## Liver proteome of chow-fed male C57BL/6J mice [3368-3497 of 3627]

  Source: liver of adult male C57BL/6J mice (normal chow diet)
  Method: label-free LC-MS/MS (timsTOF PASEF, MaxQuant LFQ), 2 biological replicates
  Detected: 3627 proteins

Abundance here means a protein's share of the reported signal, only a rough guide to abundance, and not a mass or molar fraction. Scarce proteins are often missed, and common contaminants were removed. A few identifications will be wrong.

{"gene_name": "Irf6", "accession": "P97431", "protein": "Interferon regulatory factor 6", "amount (ppm)": 2.6, "found_in": "2/2"}
{"gene_name": "Mbd2", "accession": "Q9Z2E1", "protein": "Methyl-CpG-binding domain protein 2", "amount (ppm)": 2.6, "found_in": "1/2"}
{"gene_name": "Vps33a", "accession": "Q9D2N9", "protein": "Vacuolar protein sorting-associated protein 33A", "amount (ppm)": 2.6, "found_in": "2/2"}
{"gene_name": "Rapgef4", "accession": "Q9EQZ6", "protein": "Rap guanine nucleotide exchange factor 4", "amount (ppm)": 2.6, "found_in": "1/2"}
{"gene_name": "Upp2", "accession": "Q8CGR7", "protein": "Uridine phosphorylase 2", "amount (ppm)": 2.6, "found_in": "2/2"}
{"gene_name": "Papss1", "accession": "Q60967", "protein": "Bifunctional 3'-phosphoadenosine 5'-phosphosulfate synthase 1", "amount (ppm)": 2.6, "found_in": "2/2"}
{"gene_name": "Ppp2r1b", "accession": "Q7TNP2", "protein": "Serine/threonine-protein phosphatase 2A 65 kDa regulatory subunit A beta isoform", "amount (ppm)": 2.6, "found_in": "2/2"}
{"gene_name": "Dhx30", "accession": "Q99PU8", "protein": "ATP-dependent RNA helicase DHX30", "amount (ppm)": 2.5, "found_in": "2/2"}
{"gene_name": "Golga7", "accession": "Q91W53", "protein": "Golgin subfamily A member 7", "amount (ppm)": 2.5, "found_in": "1/2"}
{"gene_name": "Gnl1", "accession": "P36916", "protein": "Guanine nucleotide-binding protein-like 1", "amount (ppm)": 2.5, "found_in": "1/2"}
{"gene_name": "Cstf1", "accession": "Q99LC2", "protein": "Cleavage stimulation factor subunit 1", "amount (ppm)": 2.5, "found_in": "1/2"}
{"gene_name": "Tmem106b", "accession": "Q80X71", "protein": "Transmembrane protein 106B", "amount (ppm)": 2.5, "found_in": "1/2"}
{"gene_name": "Ppl", "accession": "Q9R269", "protein": "Periplakin", "amount (ppm)": 2.5, "found_in": "2/2"}
{"gene_name": "Pigt", "accession": "Q8BXQ2", "protein": "GPI-anchor transamidase component PIGT", "amount (ppm)": 2.5, "found_in": "2/2"}
{"gene_name": "Bdh2", "accession": "Q8JZV9", "protein": "Dehydrogenase/reductase SDR family member 6", "amount (ppm)": 2.5, "found_in": "1/2"}
{"gene_name": "Commd4", "accession": "Q9CQ02", "protein": "COMM domain-containing protein 4", "amount (ppm)": 2.5, "found_in": "1/2"}
{"gene_name": "Pip4k2b", "accession": "Q80XI4", "protein": "Phosphatidylinositol 5-phosphate 4-kinase type-2 beta", "amount (ppm)": 2.4, "found_in": "1/2"}
{"gene_name": "Parp12", "accession": "Q8BZ20", "protein": "Protein mono-ADP-ribosyltransferase PARP12", "amount (ppm)": 2.4, "found_in": "1/2"}
{"gene_name": "Vps13a", "accession": "Q5H8C4", "protein": "Intermembrane lipid transfer protein VPS13A", "amount (ppm)": 2.4, "found_in": "2/2"}
{"gene_name": "Lrrfip2", "accession": "Q91WK0", "protein": "Leucine-rich repeat flightless-interacting protein 2", "amount (ppm)": 2.4, "found_in": "1/2"}
{"gene_name": "Amdhd2", "accession": "Q8JZV7", "protein": "N-acetylglucosamine-6-phosphate deacetylase", "amount (ppm)": 2.4, "found_in": "2/2"}
{"gene_name": "Rnf181", "accession": "Q9CY62", "protein": "E3 ubiquitin-protein ligase RNF181", "amount (ppm)": 2.4, "found_in": "1/2"}
{"gene_name": "Ppfibp1", "accession": "Q8C8U0", "protein": "Liprin-beta-1", "amount (ppm)": 2.4, "found_in": "1/2"}
{"gene_name": "Nifk", "accession": "Q91VE6", "protein": "MKI67 FHA domain-interacting nucleolar phosphoprotein", "amount (ppm)": 2.4, "found_in": "1/2"}
{"gene_name": "Acnat2", "accession": "Q8BGG9", "protein": "Acyl-coenzyme A amino acid N-acyltransferase 2", "amount (ppm)": 2.4, "found_in": "2/2"}
{"gene_name": "Ezr", "accession": "P26040", "protein": "Ezrin", "amount (ppm)": 2.4, "found_in": "1/2"}
{"gene_name": "Mrps21", "accession": "P58059", "protein": "Small ribosomal subunit protein bS21m", "amount (ppm)": 2.4, "found_in": "1/2"}
{"gene_name": "Vma22", "accession": "Q8VE99", "protein": "Vacuolar ATPase assembly protein VMA22", "amount (ppm)": 2.4, "found_in": "1/2"}
{"gene_name": "Kdsr", "accession": "Q6GV12", "protein": "3-ketodihydrosphingosine reductase", "amount (ppm)": 2.4, "found_in": "1/2"}
{"gene_name": "Fam50a", "accession": "Q9WV03", "protein": "Protein FAM50A", "amount (ppm)": 2.3, "found_in": "2/2"}
{"gene_name": "Znrf2", "accession": "Q71FD5", "protein": "E3 ubiquitin-protein ligase ZNRF2", "amount (ppm)": 2.3, "found_in": "2/2"}
{"gene_name": "Wdr13", "accession": "Q91V09", "protein": "WD repeat-containing protein 13", "amount (ppm)": 2.3, "found_in": "1/2"}
{"gene_name": "Pi4k2a", "accession": "Q2TBE6", "protein": "Phosphatidylinositol 4-kinase type 2-alpha", "amount (ppm)": 2.3, "found_in": "1/2"}
{"gene_name": "Rpia", "accession": "P47968", "protein": "Ribose-5-phosphate isomerase", "amount (ppm)": 2.3, "found_in": "2/2"}
{"gene_name": "Rnf20", "accession": "Q5DTM8", "protein": "E3 ubiquitin-protein ligase BRE1A", "amount (ppm)": 2.3, "found_in": "1/2"}
{"gene_name": "Mtrex", "accession": "Q9CZU3", "protein": "Exosome RNA helicase MTR4", "amount (ppm)": 2.3, "found_in": "2/2"}
{"gene_name": "Baz1b", "accession": "Q9Z277", "protein": "Tyrosine-protein kinase BAZ1B", "amount (ppm)": 2.3, "found_in": "2/2"}
{"gene_name": "Abcg8", "accession": "Q9DBM0", "protein": "ATP-binding cassette sub-family G member 8", "amount (ppm)": 2.3, "found_in": "2/2"}
{"gene_name": "Ptpn9", "accession": "O35239", "protein": "Tyrosine-protein phosphatase non-receptor type 9", "amount (ppm)": 2.3, "found_in": "2/2"}
{"gene_name": "Cpsf3", "accession": "Q9QXK7", "protein": "Cleavage and polyadenylation specificity factor subunit 3", "amount (ppm)": 2.3, "found_in": "1/2"}
{"gene_name": "Chchd6", "accession": "Q91VN4", "protein": "MICOS complex subunit Mic25", "amount (ppm)": 2.3, "found_in": "1/2"}
{"gene_name": "Znf22", "accession": "Q9ERU3", "protein": "Zinc finger protein 22", "amount (ppm)": 2.3, "found_in": "2/2"}
{"gene_name": "Enpp4", "accession": "Q8BTJ4", "protein": "Bis(5'-adenosyl)-triphosphatase enpp4", "amount (ppm)": 2.3, "found_in": "2/2"}
{"gene_name": "Ppp4r1", "accession": "Q8K2V1", "protein": "Serine/threonine-protein phosphatase 4 regulatory subunit 1", "amount (ppm)": 2.3, "found_in": "1/2"}
{"gene_name": "Isy1", "accession": "Q69ZQ2", "protein": "Pre-mRNA-splicing factor ISY1 homolog", "amount (ppm)": 2.2, "found_in": "2/2"}
{"gene_name": "Ldlrap1", "accession": "Q8C142", "protein": "Low density lipoprotein receptor adapter protein 1", "amount (ppm)": 2.2, "found_in": "1/2"}
{"gene_name": "Bsdc1", "accession": "Q80Y55", "protein": "BSD domain-containing protein 1", "amount (ppm)": 2.2, "found_in": "1/2"}
{"gene_name": "Rcc1l", "accession": "Q9CYF5", "protein": "RCC1-like G exchanging factor-like protein", "amount (ppm)": 2.2, "found_in": "2/2"}
{"gene_name": "Mpdz", "accession": "Q8VBX6", "protein": "Multiple PDZ domain protein", "amount (ppm)": 2.2, "found_in": "1/2"}
{"gene_name": "Wdtc1", "accession": "Q80ZK9", "protein": "WD and tetratricopeptide repeats protein 1", "amount (ppm)": 2.2, "found_in": "2/2"}
{"gene_name": "Stx8", "accession": "O88983", "protein": "Syntaxin-8", "amount (ppm)": 2.2, "found_in": "1/2"}
{"gene_name": "Ptdss1", "accession": "Q99LH2", "protein": "Phosphatidylserine synthase 1", "amount (ppm)": 2.2, "found_in": "1/2"}
{"gene_name": "Gucy1a1", "accession": "Q9ERL9", "protein": "Guanylate cyclase soluble subunit alpha-1", "amount (ppm)": 2.2, "found_in": "2/2"}
{"gene_name": "C8b", "accession": "Q8BH35", "protein": "Complement component C8 beta chain", "amount (ppm)": 2.2, "found_in": "1/2"}
{"gene_name": "Washc1", "accession": "Q8VDD8", "protein": "WASH complex subunit 1", "amount (ppm)": 2.2, "found_in": "2/2"}
{"gene_name": "Rnmt", "accession": "Q9D0L8", "protein": "mRNA cap guanine-N(7) methyltransferase", "amount (ppm)": 2.2, "found_in": "1/2"}
{"gene_name": "Get4", "accession": "Q9D1H7", "protein": "Golgi to ER traffic protein 4 homolog", "amount (ppm)": 2.2, "found_in": "1/2"}
{"gene_name": "Macroh2a2", "accession": "Q8CCK0", "protein": "Core histone macro-H2A.2", "amount (ppm)": 2.2, "found_in": "1/2"}
{"gene_name": "Hexim1", "accession": "Q8R409", "protein": "Protein HEXIM1", "amount (ppm)": 2.2, "found_in": "1/2"}
{"gene_name": "Nudt16/Nudt16l1", "accession": "Q6P3D0", "protein": "U8 snoRNA-decapping enzyme", "amount (ppm)": 2.2, "found_in": "1/2"}
{"gene_name": "Cog4", "accession": "Q8R1U1", "protein": "Conserved oligomeric Golgi complex subunit 4", "amount (ppm)": 2.2, "found_in": "2/2"}
{"gene_name": "Ppm1k", "accession": "Q8BXN7", "protein": "Protein phosphatase Mn(2+)-dependent 1K", "amount (ppm)": 2.2, "found_in": "1/2"}
{"gene_name": "Daglb", "accession": "Q91WC9", "protein": "Diacylglycerol lipase-beta", "amount (ppm)": 2.1, "found_in": "2/2"}
{"gene_name": "Tor1b", "accession": "Q9ER41", "protein": "Torsin-1B", "amount (ppm)": 2.1, "found_in": "2/2"}
{"gene_name": "Wdr91", "accession": "Q7TMQ7", "protein": "WD repeat-containing protein 91", "amount (ppm)": 2.1, "found_in": "1/2"}
{"gene_name": "Hdgfl2", "accession": "Q3UMU9", "protein": "Hepatoma-derived growth factor-related protein 2", "amount (ppm)": 2.1, "found_in": "1/2"}
{"gene_name": "Tcf25", "accession": "Q8R3L2", "protein": "Ribosome quality control complex subunit TCF25", "amount (ppm)": 2.1, "found_in": "1/2"}
{"gene_name": "Pex26", "accession": "Q8BGI5", "protein": "Peroxisome assembly protein 26", "amount (ppm)": 2.1, "found_in": "1/2"}
{"gene_name": "Clec2d", "accession": "Q91V08", "protein": "C-type lectin domain family 2 member D", "amount (ppm)": 2.1, "found_in": "2/2"}
{"gene_name": "Pigk", "accession": "Q9CXY9", "protein": "GPI-anchor transamidase", "amount (ppm)": 2, "found_in": "1/2"}
{"gene_name": "Fnta", "accession": "Q61239", "protein": "Protein farnesyltransferase/geranylgeranyltransferase type-1 subunit alpha", "amount (ppm)": 2, "found_in": "1/2"}
{"gene_name": "Cfd", "accession": "P03953", "protein": "Complement factor D", "amount (ppm)": 2, "found_in": "1/2"}
{"gene_name": "Rragc", "accession": "Q99K70", "protein": "Ras-related GTP-binding protein C", "amount (ppm)": 2, "found_in": "1/2"}
{"gene_name": "Erlec1", "accession": "Q8VEH8", "protein": "Endoplasmic reticulum lectin 1", "amount (ppm)": 2, "found_in": "1/2"}
{"gene_name": "Oxld1", "accession": "Q9CR10", "protein": "Oxidoreductase-like domain-containing protein 1", "amount (ppm)": 2, "found_in": "1/2"}
{"gene_name": "Tbk1", "accession": "Q9WUN2", "protein": "Serine/threonine-protein kinase TBK1", "amount (ppm)": 2, "found_in": "2/2"}
{"gene_name": "Csrp2", "accession": "P97314", "protein": "Cysteine and glycine-rich protein 2", "amount (ppm)": 2, "found_in": "2/2"}
{"gene_name": "Htt", "accession": "P42859", "protein": "Huntingtin", "amount (ppm)": 2, "found_in": "2/2"}
{"gene_name": "H2-Aa", "accession": "P14438", "protein": "H-2 class II histocompatibility antigen, A-U alpha chain", "amount (ppm)": 2, "found_in": "1/2"}
{"gene_name": "Gosr1", "accession": "O88630", "protein": "Golgi SNAP receptor complex member 1", "amount (ppm)": 2, "found_in": "1/2"}
{"gene_name": "Thyn1", "accession": "Q91YJ3", "protein": "Thymocyte nuclear protein 1", "amount (ppm)": 2, "found_in": "1/2"}
{"gene_name": "Ttc1", "accession": "Q91Z38", "protein": "Tetratricopeptide repeat protein 1", "amount (ppm)": 2, "found_in": "1/2"}
{"gene_name": "Kptn", "accession": "Q8VCX6", "protein": "KICSTOR complex protein kaptin", "amount (ppm)": 2, "found_in": "1/2"}
{"gene_name": "Pias1/Pias2", "accession": "O88907", "protein": "E3 SUMO-protein ligase PIAS1", "amount (ppm)": 2, "found_in": "1/2"}
{"gene_name": "Cbr3", "accession": "Q8K354", "protein": "Carbonyl reductase [NADPH] 3", "amount (ppm)": 2, "found_in": "1/2"}
{"gene_name": "Gyg1", "accession": "Q9R062", "protein": "Glycogenin-1", "amount (ppm)": 1.9, "found_in": "1/2"}
{"gene_name": "Armt1", "accession": "A6H630", "protein": "Damage-control phosphatase ARMT1", "amount (ppm)": 1.9, "found_in": "1/2"}
{"gene_name": "Pank4", "accession": "Q80YV4", "protein": "4'-phosphopantetheine phosphatase", "amount (ppm)": 1.9, "found_in": "1/2"}
{"gene_name": "Crip1", "accession": "P63254", "protein": "Cysteine-rich protein 1", "amount (ppm)": 1.9, "found_in": "1/2"}
{"gene_name": "Cdc42ep4", "accession": "Q9JM96", "protein": "Cdc42 effector protein 4", "amount (ppm)": 1.9, "found_in": "2/2"}
{"gene_name": "Nop14", "accession": "Q8R3N1", "protein": "Nucleolar protein 14", "amount (ppm)": 1.9, "found_in": "1/2"}
{"gene_name": "Lpin2", "accession": "Q99PI5", "protein": "Phosphatidate phosphatase LPIN2", "amount (ppm)": 1.9, "found_in": "2/2"}
{"gene_name": "Dctn5", "accession": "Q9QZB9", "protein": "Dynactin subunit 5", "amount (ppm)": 1.9, "found_in": "1/2"}
{"gene_name": "Lars2", "accession": "Q8VDC0", "protein": "Probable leucine--tRNA ligase, mitochondrial", "amount (ppm)": 1.9, "found_in": "1/2"}
{"gene_name": "Naa25", "accession": "Q8BWZ3", "protein": "N-alpha-acetyltransferase 25, NatB auxiliary subunit", "amount (ppm)": 1.9, "found_in": "2/2"}
{"gene_name": "Exosc3", "accession": "Q7TQK4", "protein": "Exosome complex component RRP40", "amount (ppm)": 1.9, "found_in": "1/2"}
{"gene_name": "Wapl", "accession": "Q65Z40", "protein": "Wings apart-like protein homolog", "amount (ppm)": 1.9, "found_in": "1/2"}
{"gene_name": "Psd3", "accession": "Q2PFD7", "protein": "PH and SEC7 domain-containing protein 3", "amount (ppm)": 1.8, "found_in": "1/2"}
{"gene_name": "Fhip2a", "accession": "Q8CDM8", "protein": "FHF complex subunit HOOK interacting protein 2A", "amount (ppm)": 1.8, "found_in": "1/2"}
{"gene_name": "Dnajc1", "accession": "Q61712", "protein": "DnaJ homolog subfamily C member 1", "amount (ppm)": 1.8, "found_in": "1/2"}
{"gene_name": "Msr1", "accession": "P30204", "protein": "Macrophage scavenger receptor types I and II", "amount (ppm)": 1.8, "found_in": "1/2"}
{"gene_name": "Pih1d1", "accession": "Q9CQJ2", "protein": "PIH1 domain-containing protein 1", "amount (ppm)": 1.8, "found_in": "1/2"}
{"gene_name": "Mms19", "accession": "Q9D071", "protein": "MMS19 nucleotide excision repair protein homolog", "amount (ppm)": 1.8, "found_in": "1/2"}
{"gene_name": "Sdcbp", "accession": "O08992", "protein": "Syntenin-1", "amount (ppm)": 1.8, "found_in": "1/2"}
{"gene_name": "Wrnip1", "accession": "Q91XU0", "protein": "ATPase WRNIP1", "amount (ppm)": 1.8, "found_in": "1/2"}
{"gene_name": "Wnk1", "accession": "P83741", "protein": "Serine/threonine-protein kinase WNK1", "amount (ppm)": 1.8, "found_in": "1/2"}
{"gene_name": "Bco2", "accession": "Q99NF1", "protein": "Carotenoid-cleaving dioxygenase, mitochondrial", "amount (ppm)": 1.8, "found_in": "1/2"}
{"gene_name": "Prmt5", "accession": "Q8CIG8", "protein": "Protein arginine N-methyltransferase 5", "amount (ppm)": 1.8, "found_in": "1/2"}
{"gene_name": "Commd5", "accession": "Q8R395", "protein": "COMM domain-containing protein 5", "amount (ppm)": 1.7, "found_in": "1/2"}
{"gene_name": "Gatb", "accession": "Q99JT1", "protein": "Glutamyl-tRNA(Gln) amidotransferase subunit B, mitochondrial", "amount (ppm)": 1.7, "found_in": "1/2"}
{"gene_name": "Fastkd2", "accession": "Q922E6", "protein": "FAST kinase domain-containing protein 2, mitochondrial", "amount (ppm)": 1.7, "found_in": "1/2"}
{"gene_name": "Micos13", "accession": "Q8R404", "protein": "MICOS complex subunit MIC13", "amount (ppm)": 1.7, "found_in": "1/2"}
{"gene_name": "Exoc6", "accession": "Q8R313", "protein": "Exocyst complex component 6", "amount (ppm)": 1.7, "found_in": "1/2"}
{"gene_name": "Epdr1", "accession": "Q99M71", "protein": "Mammalian ependymin-related protein 1", "amount (ppm)": 1.7, "found_in": "1/2"}
{"gene_name": "Uqcc1", "accession": "Q9CWU6", "protein": "Ubiquinol-cytochrome c reductase complex assembly factor 1", "amount (ppm)": 1.7, "found_in": "1/2"}
{"gene_name": "Eif4g3", "accession": "Q80XI3", "protein": "Eukaryotic translation initiation factor 4 gamma 3", "amount (ppm)": 1.6, "found_in": "2/2"}
{"gene_name": "Uck1", "accession": "P52623", "protein": "Uridine-cytidine kinase 1", "amount (ppm)": 1.6, "found_in": "1/2"}
{"gene_name": "Tom1l2", "accession": "Q5SRX1", "protein": "TOM1-like protein 2", "amount (ppm)": 1.6, "found_in": "1/2"}
{"gene_name": "Gsk3b", "accession": "Q9WV60", "protein": "Glycogen synthase kinase-3 beta", "amount (ppm)": 1.6, "found_in": "1/2"}
{"gene_name": "C1qb", "accession": "P14106", "protein": "Complement C1q subcomponent subunit B", "amount (ppm)": 1.6, "found_in": "1/2"}
{"gene_name": "Timm10", "accession": "P62073", "protein": "Mitochondrial import inner membrane translocase subunit Tim10", "amount (ppm)": 1.6, "found_in": "1/2"}
{"gene_name": "Tmprss6", "accession": "Q9DBI0", "protein": "Transmembrane protease serine 6", "amount (ppm)": 1.6, "found_in": "1/2"}
{"gene_name": "Znf598", "accession": "Q80YR4", "protein": "E3 ubiquitin-protein ligase ZNF598", "amount (ppm)": 1.6, "found_in": "1/2"}
{"gene_name": "Trappc11", "accession": "B2RXC1", "protein": "Trafficking protein particle complex subunit 11", "amount (ppm)": 1.6, "found_in": "1/2"}
{"gene_name": "Nup160", "accession": "Q9Z0W3", "protein": "Nuclear pore complex protein Nup160", "amount (ppm)": 1.5, "found_in": "1/2"}
{"gene_name": "Vwf", "accession": "Q8CIZ8", "protein": "von Willebrand factor", "amount (ppm)": 1.5, "found_in": "2/2"}
{"gene_name": "Chmp5", "accession": "Q9D7S9", "protein": "Charged multivesicular body protein 5", "amount (ppm)": 1.5, "found_in": "1/2"}
{"gene_name": "Slc12a7", "accession": "Q9WVL3", "protein": "Solute carrier family 12 member 7", "amount (ppm)": 1.5, "found_in": "1/2"}
{"gene_name": "Rusf1", "accession": "Q91W34", "protein": "RUS family member 1", "amount (ppm)": 1.5, "found_in": "1/2"}
{"gene_name": "Phldb2", "accession": "Q8K1N2", "protein": "Pleckstrin homology-like domain family B member 2", "amount (ppm)": 1.5, "found_in": "1/2"}